Title: Mus musculus Slit2 (Slit homolog 2 protein)

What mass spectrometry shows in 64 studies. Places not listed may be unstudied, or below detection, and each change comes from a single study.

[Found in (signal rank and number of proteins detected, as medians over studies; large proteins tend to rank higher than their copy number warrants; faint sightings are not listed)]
cardiomyocytes [#820 of 5500 (1 study)]
late 1-cell embryo [#980 of 5200 (2 studies, 780 to 1200)]
MII oocytes [#1200 of 5200 (2 studies, 1000 to 1400)]
lung fibroblasts [#1500 of 7100 (1 study)]
late 2-cell embryo [#1400 of 5200 (2 studies, 1100 to 1700)]
cortical neurons [#1700 of 6000 (3 studies, 760 to 3800)]
embryonic fibroblasts [#2300 of 6500 (12 studies, middle half 1100 to 3200)]
nucleus pulposus [#2000 of 4300 (1 study)]
retina [#2600 of 7500 (2 studies, 1000 to 4200)]
striatum [#2900 of 7800 (1 study)]
saliva [#1800 of 2700 (1 study)]
submandibular gland [#2200 of 3600 (1 study)]
posterior presomitic mesoderm [#3200 of 7800 (1 study)]
primary neurons [#3600 of 9200 (1 study)]
cerebral cortex [#3300 of 7000 (4 studies, 3000 to 4600)]
tenocytes [#3200 of 6200 (1 study)]
anterior presomitic mesoderm [#3600 of 7800 (1 study)]
hippocampus [#3200 of 6000 (5 studies, 1400 to 5300)]
liver [#3900 of 8400 (2 studies, 1200 to 6600)]
neocortex [#3200 of 5100 (1 study)]
brain [#4000 of 8000 (2 studies, 3000 to 4900)]
kidney [#4100 of 8100 (2 studies, 2600 to 5500)]
embryo head [#3900 of 7400 (1 study)]
prefrontal cortex [#3500 of 5700 (2 studies, 3200 to 3700)]
cardiac outflow tract [#3700 of 6200 (1 study)]
somites [#4500 of 7800 (1 study)]
neuroblastoma tumor [#4700 of 8200 (2 studies, 3800 to 5600)]
lung [#4400 of 6800 (2 studies, 2600 to 6300)]
thalamus [#5700 of 8800 (1 study)]

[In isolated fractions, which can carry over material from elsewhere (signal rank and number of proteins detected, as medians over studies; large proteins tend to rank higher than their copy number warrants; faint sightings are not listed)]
mouse embryonic fibroblasts, extracellular vesicles [#40 of 380 (1 study)]
9091 pancreatic cancer cells, culture medium [#280 of 2700 (1 study)]
MC3T3-E1 cells, matrix vesicles [#220 of 1600 (1 study)]
brain endothelial cells, extracellular vesicles [#640 of 4900 (1 study)]
3T3-J2 fibroblasts, culture medium [#310 of 1100 (1 study)]
early differentiated embryonic stem cells, chromatin [#1000 of 4200 (1 study)]
striatum, synaptosomes [#2300 of 7800 (1 study)]

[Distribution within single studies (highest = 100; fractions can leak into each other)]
late 1-cell embryo 100, MII oocytes 93, late 2-cell embryo 72, blastocyst 62, down to morula 40
brain 100, kidney 73, liver 44

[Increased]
conditioned medium of lethally irradiated mouse 3T3-J2 fibroblast feeder cells; low-quality vs standard-quality feeder layer, medium at 16 h: 3.9-fold (n=3)
membrane fraction of bone marrow cells from INR leukemic mice co-cultured with bone marrow endothelial cells; Compound 27 Elovl1 inhibitor (7 days) vs vehicle: 3.4-fold (n=3)
C2C12 mouse myoblast cells; Zbed6 knockout vs wild type: 4.1-fold
mouse EPP2 pancreatic cancer cells with doxycycline-induced Cas9; Elp3 knockout vs control, both DMSO: 1.8-fold (n=5)
mouse EPP2 pancreatic cancer cells with doxycycline-induced Cas9; Ctu1 knockout vs control, both with 50 nM rapamycin: 2.5-fold (n=5)
mouse EPP2 pancreatic cancer cells with doxycycline-induced Cas9; Elp3 knockout vs control, both with 50 nM rapamycin: 2.5-fold (n=5)
cultured mouse keratinocytes co-cultured with dermal fibroblasts; Foxn1 overexpression vs GFP control, both in normoxia: 6.7-fold
cultured mouse keratinocytes co-cultured with dermal fibroblasts; Foxn1 overexpression vs GFP control, both in hypoxia: 7.2-fold
quiescent primary lung fibroblasts from mice, grown to confluence in culture; 450 mOsm/l medium vs 350 mOsm/l control, both at 37 °C: 1.6-fold (n=2)
right ventricle of mice; Pkp2 conditional knockout vs control: 1.6-fold (n=5)
superior mesenteric artery of 14-week-old mice; smooth muscle-specific LRP1 knockout vs wild type: quantified only in LRP1 knockout (n=4)

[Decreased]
secreted proteins in concentrated culture supernatant of mouse 9091 pancreatic cancer cells; trametinib plus nintedanib (3 days) vs untreated: 2-fold (n=3)
secreted proteins in concentrated culture supernatant of mouse 9091 pancreatic cancer cells; trametinib plus nintedanib (7 days) vs untreated: 1.8-fold (n=3)
mouse embryonic fibroblasts and early iPSC colonies during reprogramming with Yamanaka factors; day 3 vs day 0 of reprogramming, CYLD-deficient: 1.7-fold (n=3)
heart tissue of mice; heterozygous Chchd10 mutant knock-in vs wild type: 1.7-fold (n=4)
mouse kidney medullary (KM) cells; ethanol vs untreated, in wild-type cells: quantified only in WT untreated (n=3)
matrix vesicles isolated from extracellular matrix of MC3T3-E1 mouse osteoblast cultures; day 21 vs day 7 of osteogenic differentiation: 2-fold (n=3)

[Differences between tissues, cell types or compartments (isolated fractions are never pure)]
Mus musculus; kidney vs brain: 1.4-fold lower (n=2)
Mus musculus; liver vs brain: 2.3-fold lower (n=2)